Mouse ileum five days after 9.25 Gy irradiation versus unirradiated, control genotype: oxidized phosphatidylethanolamines

Control-genotype mice were given 9.25 Gy of whole-body gamma irradiation and their ileum was collected five days later, after saline perfusion, for comparison with unirradiated ileum. Oxygenated phosphatidylethanolamines, products of 15-lipoxygenase acting on polyunsaturated PE, were profiled as markers of ferroptosis.

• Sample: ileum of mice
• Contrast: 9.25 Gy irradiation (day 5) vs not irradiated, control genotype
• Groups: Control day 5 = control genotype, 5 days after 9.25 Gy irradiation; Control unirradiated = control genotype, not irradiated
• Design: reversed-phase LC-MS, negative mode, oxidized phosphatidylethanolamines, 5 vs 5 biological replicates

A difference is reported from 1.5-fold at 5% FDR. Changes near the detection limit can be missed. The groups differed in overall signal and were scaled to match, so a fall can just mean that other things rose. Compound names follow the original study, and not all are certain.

Of 77 compounds compared, 7 were higher and 2 lower in “Control day 5” than in “Control unirradiated”.

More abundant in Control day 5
• PE 44:5;O3 — 4.8-fold, 5/5 agree, q=9e-05
• PE 42:5;O3 — 3.5-fold, 5/5 agree, q=0.0004
• PE 40:4;O3 — 2.9-fold, 5/5 agree, q=0.01
• PE 42:6;O3 — 2.5-fold, 5/5 agree, q=0.01
• PE 44:4;O2 — 2.1-fold, 5/5 agree, q=0.004
• PE 36:2;O2 — 1.8-fold, 5/5 agree, q=0.04
• PE 44:6;O4 — 1.5-fold, 5/5 agree, q=0.02

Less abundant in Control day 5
• PE 42:7;O — 2.1-fold, 5/5 agree, q=0.002
• PE 42:7;O2 — 1.8-fold, 5/5 agree, q=0.02

Most of the species that rise carry two to four added oxygens, led by PE 44:5;O3 and PE 42:5;O3. The two that fall are PE 42:7 with one or two oxygens.